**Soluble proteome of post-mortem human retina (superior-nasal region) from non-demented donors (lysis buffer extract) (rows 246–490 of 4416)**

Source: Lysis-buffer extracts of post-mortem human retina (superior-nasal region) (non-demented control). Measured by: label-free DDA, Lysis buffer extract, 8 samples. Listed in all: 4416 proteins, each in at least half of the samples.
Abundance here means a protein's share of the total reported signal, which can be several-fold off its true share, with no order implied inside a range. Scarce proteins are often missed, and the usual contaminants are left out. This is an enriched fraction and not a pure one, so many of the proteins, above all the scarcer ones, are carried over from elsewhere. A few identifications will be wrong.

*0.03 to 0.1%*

| gene name | accession | name | annotated in |
| --- | --- | --- | --- |
| ACADM | P11310 | Medium-chain specific acyl-CoA dehydrogenase, mitochondrial | mitochondrion |
| ACAT1 | P24752 | Acetyl-CoA acetyltransferase, mitochondrial | mitochondrion |
| ACO1 | P21399 | Cytoplasmic aconitate hydratase | cytoplasm and cytosol |
| ACTN4 | O43707 | Alpha-actinin-4 | nucleus and cytoplasm |
| AIFM1 | O95831 | Apoptosis-inducing factor 1, mitochondrial | mitochondrion and cytoplasm |
| AKR1A1 | P14550 | Aldo-keto reductase family 1 member A1 | cytoplasm and cytosol |
| ALDH4A1 | P30038 | Delta-1-pyrroline-5-carboxylate dehydrogenase, mitochondrial | mitochondrion |
| ALDH5A1 | P51649 | Succinate-semialdehyde dehydrogenase, mitochondrial | mitochondrion |
| ANP32E | Q9BTT0 | Acidic leucine-rich nuclear phosphoprotein 32 family member E | cytoplasm and nucleus |
| APOA1 | P02647 | Apolipoprotein A-I | secreted |
| APOE | P02649 | Apolipoprotein E | secreted and extracellular space |
| AQP4 | P55087 | Aquaporin-4 | cell membrane and basolateral cell membrane |
| ATIC | P31939 | Bifunctional purine biosynthesis protein ATIC | cytoplasm and cytosol |
| ATP1A2 | P50993 | Sodium/potassium-transporting ATPase subunit alpha-2 | membrane and cell membrane |
| ATP5F1C | P36542 | ATP synthase F(1) complex subunit gamma, mitochondrial | mitochondrion |
| ATP5PB | P24539 | ATP synthase peripheral stalk subunit b, mitochondrial | mitochondrion |
| BAG3 | O95817 | BAG family molecular chaperone regulator 3 | nucleus and cytoplasm |
| BLVRB | P30043 | Flavin reductase (NADPH) | cytoplasm |
| CADM1 | Q9BY67 | Cell adhesion molecule 1 | cell membrane and synapse |
| CALB1 | P05937 | Calbindin |  |
| CAMLG | P49069 | Guided entry of tail-anchored proteins factor CAMLG | endoplasmic reticulum |
| CANX | P27824 | Calnexin | endoplasmic reticulum and mitochondrion |
| CAP1 | Q01518 | Adenylyl cyclase-associated protein 1 | cell membrane |
| CBR1 | P16152 | Carbonyl reductase [NADPH] 1 | cytoplasm |
| CCT7 | Q99832 | T-complex protein 1 subunit eta | cytoplasm |
| CLTA | P09496 | Clathrin light chain A | cytoplasmic vesicle membrane and membrane |
| CNTN1 | Q12860 | Contactin-1 | cell membrane |
| COX5B | P10606 | Cytochrome c oxidase subunit 5B, mitochondrial | mitochondrion |
| CROCC | Q5TZA2 | Rootletin | cytoplasm and cytoskeleton |
| CRYBB2 | P43320 | Beta-crystallin B2 |  |
| DCTN2 | Q13561 | Dynactin subunit 2 | cytoplasm and cytoskeleton |
| DCXR | Q7Z4W1 | L-xylulose reductase | membrane |
| DHX9 | Q08211 | ATP-dependent RNA helicase A | nucleus and nucleoplasm |
| DLST | P36957 | Dihydrolipoyllysine-residue succinyltransferase component of 2-oxoglutarate dehydrogenase complex, mitochondrial | mitochondrion and nucleus |
| DNPEP | Q9ULA0 | Aspartyl aminopeptidase | cytoplasm |
| ECH1 | Q13011 | Delta(3,5)-Delta(2,4)-dienoyl-CoA isomerase, mitochondrial | mitochondrion and peroxisome |
| ECHS1 | P30084 | Enoyl-CoA hydratase, mitochondrial | mitochondrion |
| EEA1 | Q15075 | Early endosome antigen 1 | cytoplasm and early endosome membrane |
| EEF2 | P13639 | Elongation factor 2 | cytoplasm and nucleus |
| EPB41L3 | Q9Y2J2 | Band 4.1-like protein 3 | cytoplasm and cytoskeleton |
| FASN | P49327 | Fatty acid synthase | cytoplasm and melanosome |
| FUBP1 | Q96AE4 | Far upstream element-binding protein 1 | nucleus |
| GARS1 | P41250 | Glycine--tRNA ligase | cytoplasm and cell projection |
| GBE1 | Q04446 | 1,4-alpha-glucan-branching enzyme |  |
| GLOD4 | Q9HC38 | Glyoxalase domain-containing protein 4 | mitochondrion |
| GLUD1 | P00367 | Glutamate dehydrogenase 1, mitochondrial | mitochondrion and endoplasmic reticulum |
| GNAO1 | P09471 | Guanine nucleotide-binding protein G(o) subunit alpha | cell membrane and membrane |
| GNAT1 | P11488 | Guanine nucleotide-binding protein G(t) subunit alpha-1 | cell projection and cilium |
| GNB1 | P62873 | Guanine nucleotide-binding protein G(I)/G(S)/G(T) subunit beta-1 |  |
| GPRIN1 | Q7Z2K8 | G protein-regulated inducer of neurite outgrowth 1 | cell membrane and cell projection |
| GSS | P48637 | Glutathione synthetase |  |
| GSTM2 | P28161 | Glutathione S-transferase Mu 2 | cytoplasm |
| HAGH | Q16775 | Hydroxyacylglutathione hydrolase, mitochondrial | mitochondrion and cytoplasm |
| HBD | P02042 | Hemoglobin subunit delta |  |
| HDGF | P51858 | Hepatoma-derived growth factor | nucleus and cytoplasm |
| HIBADH | P31937 | 3-hydroxyisobutyrate dehydrogenase, mitochondrial | mitochondrion |
| HINT1 | P49773 | Adenosine 5'-monophosphoramidase HINT1 | cytoplasm and nucleus |
| HMGB1 | P09429 | High mobility group protein B1 | nucleus and chromosome |
| HNRNPAB | Q99729 | Heterogeneous nuclear ribonucleoprotein A/B | nucleus and cytoplasm |
| HNRNPM | P52272 | Heterogeneous nuclear ribonucleoprotein M | nucleus and nucleolus |
| HNRNPR | O43390 | Heterogeneous nuclear ribonucleoprotein R | nucleus and microsome |
| HNRNPU | Q00839 | Heterogeneous nuclear ribonucleoprotein U | nucleus and chromosome |
| HPRT1 | P00492 | Hypoxanthine-guanine phosphoribosyltransferase | cytoplasm |
| HSPB6 | O14558 | Heat shock protein beta-6 | cytoplasm and nucleus |
| HSPH1 | Q92598 | Heat shock protein 105 kDa | cytoplasm |
| IGKC | P01834 | Immunoglobulin kappa constant | secreted and cell membrane |
| IMMT | Q16891 | MICOS complex subunit MIC60 | mitochondrion |
| ITGA2 | P17301 | Integrin alpha-2 | membrane |
| LAP3 | P28838 | Cytosol aminopeptidase | cytoplasm |
| LASP1 | Q14847 | LIM and SH3 domain protein 1 | cytoplasm and cell cortex |
| LGALS1 | P09382 | Galectin-1 | secreted and extracellular space |
| LGALS3BP | Q08380 | Galectin-3-binding protein | secreted and extracellular space |
| LMNA | P02545 | Prelamin-A/C | nucleus and nucleoplasm |
| LMNB1 | P20700 | Lamin-B1 | nucleus |
| LRP1 | Q07954 | Prolow-density lipoprotein receptor-related protein 1 | cell membrane and membrane |
| MACF1 | Q9UPN3 | Microtubule-actin cross-linking factor 1, isoforms 1/2/3/4/5 | cytoplasm and cytoskeleton |
| MACROH2A1 | O75367 | Core histone macro-H2A.1 | nucleus and chromosome |
| MARCKS | P29966 | Myristoylated alanine-rich C-kinase substrate | cell membrane and cytoplasm |
| MIF | P14174 | Macrophage migration inhibitory factor | secreted and cytoplasm |
| MPC1 | Q9Y5U8 | Mitochondrial pyruvate carrier 1 | mitochondrion |
| MSN | P26038 | Moesin | cell membrane and cytoplasm |
| MYG1 | Q9HB07 | MYG1 exonuclease | nucleus and nucleoplasm |
| NAGK | Q9UJ70 | N-acetyl-D-glucosamine kinase |  |
| NAXE | Q8NCW5 | NAD(P)H-hydrate epimerase | mitochondrion and secreted |
| NDUFAB1 | O14561 | Acyl carrier protein, mitochondrial | mitochondrion |
| NDUFB7 | P17568 | NADH dehydrogenase [ubiquinone] 1 beta subcomplex subunit 7 | mitochondrion |
| NECTIN2 | Q92692 | Nectin-2 | cell membrane |
| NEFL | P07196 | Neurofilament light polypeptide | cell projection and axon |
| NHERF1 | O14745 | Na(+)/H(+) exchange regulatory cofactor NHE-RF1 | cytoplasm and apical cell membrane |
| NONO | Q15233 | Non-POU domain-containing octamer-binding protein | nucleus and nucleolus |
| NUCB1 | Q02818 | Nucleobindin-1 | Golgi and cytoplasm |
| ORM1 | P02763 | Alpha-1-acid glycoprotein 1 | secreted |
| PCP2 | Q8IVA1 | Purkinje cell protein 2 homolog |  |
| PFKM | P08237 | ATP-dependent 6-phosphofructokinase, muscle type | cytoplasm |
| PFKP | Q01813 | ATP-dependent 6-phosphofructokinase, platelet type | cytoplasm |
| PPA2 | Q9H2U2 | Inorganic pyrophosphatase 2, mitochondrial | mitochondrion |
| PRDX3 | P30048 | Thioredoxin-dependent peroxide reductase, mitochondrial | mitochondrion and cytoplasm |
| PRKCSH | P14314 | Glucosidase 2 subunit beta | endoplasmic reticulum |
| PRKDC | P78527 | DNA-dependent protein kinase catalytic subunit | nucleus and nucleolus |
| PRPH2 | P23942 | Peripherin-2 | membrane and cell projection |
| PSMA1 | P25786 | Proteasome subunit alpha type-1 | cytoplasm and nucleus |
| PSMA4 | P25789 | Proteasome subunit alpha type-4 | cytoplasm and nucleus |
| PSMA6 | P60900 | Proteasome subunit alpha type-6 | cytoplasm and nucleus |
| PSMA7 | O14818 | Proteasome subunit alpha type-7 | cytoplasm and nucleus |
| PSMB5 | P28074 | Proteasome subunit beta type-5 | cytoplasm and nucleus |
| PSMD14 | O00487 | 26S proteasome non-ATPase regulatory subunit 14 |  |
| PTGR1 | Q14914 | Prostaglandin reductase 1 | cytoplasm |
| PTMA | P06454 | Prothymosin alpha | nucleus |
| PYGM | P11217 | Glycogen phosphorylase, muscle form |  |
| RAB7A | P51149 | Ras-related protein Rab-7a | cytoplasmic vesicle and phagosome membrane |
| RACK1 | P63244 | Small ribosomal subunit protein RACK1 | cell membrane and cytoplasm |
| RAD23B | P54727 | UV excision repair protein RAD23 homolog B | nucleus and cytoplasm |
| RAN | P62826 | GTP-binding nuclear protein Ran | nucleus and cytoplasm |
| RHO | P08100 | Rhodopsin | membrane and cell projection |
| RPE65 | Q16518 | Retinoid isomerohydrolase | cytoplasm and cell membrane |
| RPL11 | P62913 | Large ribosomal subunit protein uL5 | nucleus and nucleolus |
| RPL23A | P62750 | Large ribosomal subunit protein uL23 | cytoplasm and nucleus |
| RPL7 | P18124 | Large ribosomal subunit protein uL30 | cytoplasm |
| RPS5 | P46782 | Small ribosomal subunit protein uS7 | cytoplasm and nucleus |
| RPSA | P08865 | Small ribosomal subunit protein uS2 | cell membrane and cytoplasm |
| SCG3 | Q8WXD2 | Secretogranin-3 | cytoplasmic vesicle and secretory vesicle |
| SERPINA3 | P01011 | Alpha-1-antichymotrypsin | secreted |
| SERPINB6 | P35237 | Serpin B6 | cytoplasm |
| SKP1 | P63208 | S-phase kinase-associated protein 1 |  |
| SLTM | Q9NWH9 | SAFB-like transcription modulator | nucleus |
| SMS | P52788 | Spermine synthase |  |
| SNAP25 | P60880 | Synaptosomal-associated protein 25 | cytoplasm and perinuclear region |
| SNAP91 | O60641 | Clathrin coat assembly protein AP180 | cell membrane and membrane |
| SOD2 | P04179 | Superoxide dismutase [Mn], mitochondrial | mitochondrion |
| SYNM | O15061 | Synemin | cytoplasm and cytoskeleton |
| TBCA | O75347 | Tubulin-specific chaperone A | cytoplasm and cytoskeleton |
| TGM2 | P21980 | Protein-glutamine gamma-glutamyltransferase 2 | cytoplasm and cytosol |
| TMSB4X | P62328 | Thymosin beta-4 | cytoplasm and cytoskeleton |
| TPR | P12270 | Nucleoprotein TPR | nucleus and nuclear pore complex |
| TUBB4A | P04350 | Tubulin beta-4A chain | cytoplasm and cytoskeleton |
| TUBB4B | P68371 | Tubulin beta-4B chain | cytoplasm and cytoskeleton |
| UBA1 | P22314 | Ubiquitin-like modifier-activating enzyme 1 | cytoplasm and mitochondrion |
| XPNPEP1 | Q9NQW7 | Xaa-Pro aminopeptidase 1 | cytoplasm and cytosol |
| XRCC5 | P13010 | X-ray repair cross-complementing protein 5 | nucleus and nucleolus |

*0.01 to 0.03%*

| symbol | accession | description | annotated in |
| --- | --- | --- | --- |
| ADAR | P55265 | Double-stranded RNA-specific adenosine deaminase | cytoplasm and nucleus |
| AFG3L2 | Q9Y4W6 | Mitochondrial inner membrane m-AAA protease component AFG3L2 | mitochondrion |
| ALDH1A1 | P00352 | Aldehyde dehydrogenase 1A1 | cytoplasm and cytosol |
| ALDH1L1 | O75891 | Cytosolic 10-formyltetrahydrofolate dehydrogenase | cytoplasm and cytosol |
| ALDH3A2 | P51648 | Aldehyde dehydrogenase family 3 member A2 | microsome membrane and endoplasmic reticulum |
| ALDH6A1 | Q02252 | Methylmalonate-semialdehyde/malonate-semialdehyde dehydrogenase [acylating], mitochondrial | mitochondrion |
| AMPD2 | Q01433 | AMP deaminase 2 |  |
| AMPH | P49418 | Amphiphysin | cytoplasmic vesicle and secretory vesicle |
| ANP32B | Q92688 | Acidic leucine-rich nuclear phosphoprotein 32 family member B | nucleus and cytoplasm |
| ANXA4 | P09525 | Annexin A4 | zymogen granule membrane |
| APEH | P13798 | Acylamino-acid-releasing enzyme | cytoplasm |
| ATP1A1 | P05023 | Sodium/potassium-transporting ATPase subunit alpha-1 | cell membrane and basolateral cell membrane |
| ATP5F1D | P30049 | ATP synthase F(1) complex subunit delta, mitochondrial | mitochondrion |
| BDH2 | Q9BUT1 | Dehydrogenase/reductase SDR family member 6 | cytoplasm |
| C1QBP | Q07021 | Complement component 1 Q subcomponent-binding protein, mitochondrial | mitochondrion and nucleus |
| CA3 | P07451 | Carbonic anhydrase 3 | cytoplasm |
| CADM2 | Q8N3J6 | Cell adhesion molecule 2 | cell membrane and synapse |
| CAND1 | Q86VP6 | Cullin-associated NEDD8-dissociated protein 1 | cytoplasm and nucleus |
| CCT5 | P48643 | T-complex protein 1 subunit epsilon | cytoplasm and cytoskeleton |
| CCT8 | P50990 | T-complex protein 1 subunit theta | cytoplasm and cytoskeleton |
| CDC37 | Q16543 | Hsp90 co-chaperone Cdc37 | cytoplasm |
| CLIC4 | Q9Y696 | Chloride intracellular channel protein 4 | cytoplasm and cytoskeleton |
| COX4I1 | P13073 | Cytochrome c oxidase subunit 4 isoform 1, mitochondrial | mitochondrion |
| CPPED1 | Q9BRF8 | Serine/threonine-protein phosphatase CPPED1 | cytoplasm |
| CSTB | P04080 | Cystatin-B | cytoplasm and nucleus |
| CTH | P32929 | Cystathionine gamma-lyase | cytoplasm |
| DARS1 | P14868 | Aspartate--tRNA ligase, cytoplasmic | cytoplasm and cytosol |
| DAZAP1 | Q96EP5 | DAZ-associated protein 1 | cytoplasm and nucleus |
| DBN1 | Q16643 | Drebrin | cytoplasm and cell projection |
| DDAH2 | O95865 | Putative hydrolase DDAH2 | cytoplasm and mitochondrion |
| DIABLO | Q9NR28 | Diablo IAP-binding mitochondrial protein | mitochondrion and cytoplasm |
| DMD | P11532 | Dystrophin | cell membrane and sarcolemma |
| DPP3 | Q9NY33 | Dipeptidyl peptidase 3 | cytoplasm and cytosol |
| ECI1 | P42126 | Enoyl-CoA delta isomerase 1, mitochondrial | mitochondrion |
| EPHX1 | P07099 | Epoxide hydrolase 1 | microsome membrane and endoplasmic reticulum |
| ETFB | P38117 | Electron transfer flavoprotein subunit beta | mitochondrion |
| FHL1 | Q13642 | Four and a half LIM domains protein 1 | cytoplasm and nucleus |
| FKBP4 | Q02790 | Peptidyl-prolyl cis-trans isomerase FKBP4 | cytoplasm and cytosol |
| G6PD | P11413 | Glucose-6-phosphate 1-dehydrogenase | cytoplasm and cytosol |
| GALK1 | P51570 | Galactokinase |  |
| GDA | Q9Y2T3 | Guanine deaminase |  |
| GGCT | O75223 | Gamma-glutamylcyclotransferase |  |
| GSR | P00390 | Glutathione reductase, mitochondrial | mitochondrion and cytoplasm |
| H1-0 | P07305 | Histone H1.0 | nucleus and chromosome |
| HMGB2 | P26583 | High mobility group protein B2 | nucleus and chromosome |
| HSD17B10 | Q99714 | 3-hydroxyacyl-CoA dehydrogenase type-2 | mitochondrion |
| HSP90AA1 | P07900 | Heat shock protein HSP 90-alpha | nucleus and cytoplasm |
| HSPB1 | P04792 | Heat shock protein beta-1 | cytoplasm and nucleus |
| IGHA1 | P01876 | Immunoglobulin heavy constant alpha 1 | secreted and cell membrane |
| IMPDH2 | P12268 | Inosine-5'-monophosphate dehydrogenase 2 | cytoplasm and nucleus |
| INA | Q16352 | Alpha-internexin |  |
| ITGAV | P06756 | Integrin alpha-V | cell membrane and cell junction |
| LUM | P51884 | Lumican | secreted and extracellular space |
| LZTFL1 | Q9NQ48 | Leucine zipper transcription factor-like protein 1 | cytoplasm |
| MAOB | P27338 | Amine oxidase [flavin-containing] B | mitochondrion |
| MAT2A | P31153 | S-adenosylmethionine synthase isoform type-2 |  |
| MATR3 | P43243 | Matrin-3 | nucleus |
| MBP | P02686 | Myelin basic protein | myelin membrane and nucleus |
| NAXD | Q8IW45 | ATP-dependent (S)-NAD(P)H-hydrate dehydratase | mitochondrion |
| NFASC | O94856 | Neurofascin | cell membrane and cell junction |
| NIT1 | Q86X76 | Deaminated glutathione amidase | mitochondrion and cytoplasm |
| NSF | P46459 | Vesicle-fusing ATPase | cytoplasm |
| NSFL1C | Q9UNZ2 | NSFL1 cofactor p47 | nucleus and Golgi |
| NUMA1 | Q14980 | Nuclear mitotic apparatus protein 1 | nucleus and nucleoplasm |
| OGDH | Q02218 | 2-oxoglutarate dehydrogenase complex component E1 | mitochondrion and nucleus |
| PCMT1 | P22061 | Protein-L-isoaspartate(D-aspartate) O-methyltransferase | cytoplasm and cytosol |
| PCYOX1 | Q9UHG3 | Prenylcysteine oxidase 1 | lysosome |
| PDHA1 | P08559 | Pyruvate dehydrogenase E1 component subunit alpha, somatic form, mitochondrial | mitochondrion |
| PDHB | P11177 | Pyruvate dehydrogenase E1 component subunit beta, mitochondrial | mitochondrion |
| PDXK | O00764 | Pyridoxal kinase | cytoplasm and cytosol |
| PEPD | P12955 | Xaa-Pro dipeptidase |  |
| PEX14 | O75381 | Peroxisomal membrane protein PEX14 | peroxisome |
| PHYHIPL | Q96FC7 | Phytanoyl-CoA hydroxylase-interacting protein-like |  |
| PLGRKT | Q9HBL7 | Plasminogen receptor (KT) | cell membrane |
| PPIB | P23284 | Peptidyl-prolyl cis-trans isomerase B | virion and endoplasmic reticulum |
| PPP3CB | P16298 | Serine/threonine-protein phosphatase 2B catalytic subunit beta isoform | cytoplasm |
| PRMT1 | Q99873 | Protein arginine N-methyltransferase 1 | nucleus and nucleoplasm |
| PRMT5 | O14744 | Protein arginine N-methyltransferase 5 | cytoplasm and nucleus |
| PRPF6 | O94906 | Pre-mRNA-processing factor 6 | nucleus and nucleoplasm |
| PRPS1 | P60891 | Ribose-phosphate pyrophosphokinase 1 |  |
| PTPRZ1 | P23471 | Receptor-type tyrosine-protein phosphatase zeta | cell membrane and secreted |
| PVALB | P20472 | Parvalbumin alpha |  |
| RAB14 | P61106 | Ras-related protein Rab-14 | recycling endosome and early endosome membrane |
| RAB3A | P20336 | Ras-related protein Rab-3A | cytoplasm and cytosol |
| RO60 | P10155 | RNA-binding protein RO60 | cytoplasm |
| RPLP2 | P05387 | Large ribosomal subunit protein P2 |  |
| RPS12 | P25398 | Small ribosomal subunit protein eS12 | cytoplasm and nucleus |
| S100A6 | P06703 | Protein S100-A6 | nucleus and cytoplasm |
| SCGN | O76038 | Secretagogin | cytoplasm and secreted |
| SERPINF1 | P36955 | Pigment epithelium-derived factor | secreted and melanosome |
| SF3B3 | Q15393 | Splicing factor 3B subunit 3 | nucleus |
| SMARCC2 | Q8TAQ2 | SWI/SNF complex subunit SMARCC2 | nucleus |
| SNCB | Q16143 | Beta-synuclein | cytoplasm |
| SORD | Q00796 | Sorbitol dehydrogenase | mitochondrion and cell projection |
| STMN1 | P16949 | Stathmin | cytoplasm and cytoskeleton |
| STRAP | Q9Y3F4 | Serine-threonine kinase receptor-associated protein | cytoplasm and nucleus |
| TAGLN | Q01995 | Transgelin | cytoplasm |
| TAGLN2 | P37802 | Transgelin-2 |  |
| TAGLN3 | Q9UI15 | Transgelin-3 |  |
| THOP1 | P52888 | Thimet oligopeptidase | cytoplasm |
| TPM3 | P06753 | Tropomyosin alpha-3 chain | cytoplasm and cytoskeleton |
| TPM4 | P67936 | Tropomyosin alpha-4 chain | cytoplasm and cytoskeleton |
| TUBB6 | Q9BUF5 | Tubulin beta-6 chain | cytoplasm and cytoskeleton |
| TUFM | P49411 | Elongation factor Tu, mitochondrial | mitochondrion |
| WIPF2 | Q8TF74 | WAS/WASL-interacting protein family member 2 | cytoplasm and cytoskeleton |
| XRCC6 | P12956 | X-ray repair cross-complementing protein 6 | nucleus and chromosome |